## Glutathione S-Transferase (gst-13), Caenorhabditis elegans

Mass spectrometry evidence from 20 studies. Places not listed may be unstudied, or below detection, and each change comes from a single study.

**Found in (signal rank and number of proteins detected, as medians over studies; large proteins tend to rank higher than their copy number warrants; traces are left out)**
young adult; no. 670 of 3000 (2 studies, 630 to 710)
larva; no. 850 of 3300 (1 study)
whole body; no. 1100 of 5100 (5 studies, 930 to 2200)
dauer larva; no. 1000 of 3100 (1 study)
whole organism; no. 1500 of 4100 (6 studies, 720 to 2900)
whole animal; no. 1700 of 5200 (2 studies, 1100 to 2400)
gonad; no. 1500 of 2500 (1 study)

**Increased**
single whole adult Caenorhabditis elegans worms; adult day 5 vs adult day 1: 1.6-fold (n=11)

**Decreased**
single whole adult Caenorhabditis elegans worms; adult day 10 vs adult day 1: 1.9-fold (n=10)
single whole adult Caenorhabditis elegans worms; adult day 10 vs adult day 5: 3.3-fold (n=10)
insoluble protein aggregates from Caenorhabditis elegans; day 6 vs day 0, wild type: 1.9-fold (n=3)
whole Caenorhabditis elegans worms; ufd-3 mutant vs wild type: 1.6-fold (n=3)
soluble fraction of lysate from non-synchronized hsp-17 deletion Caenorhabditis elegans heated at 37 °C; added Sip1 vs no added chaperone: 1.6-fold (n=4)
whole adult C. elegans worms; day 5 vs day 1 of adulthood, wild type: 2.1-fold (n=4)
whole adult C. elegans worms; day 15 vs day 1 of adulthood, wild type: 2.7-fold (n=4)
whole adult Caenorhabditis elegans worms fed E. coli HT115; ncl-1 RNAi vs control RNAi at adult day 2: 2-fold (n=5)
whole adult Caenorhabditis elegans worms fed E. coli HT115; ncl-1 RNAi vs control RNAi at adult day 6: 1.6-fold (n=5)
whole 4-day-old adult Caenorhabditis elegans EG1285 unc-47p::GFP GABAergic reporter worms; 200 µg/mL silica nanoparticles vs water mock control: 1.9-fold (n=6)

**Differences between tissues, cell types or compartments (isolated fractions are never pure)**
Caenorhabditis elegans; gonad vs intestine: 8.1-fold higher (n=3)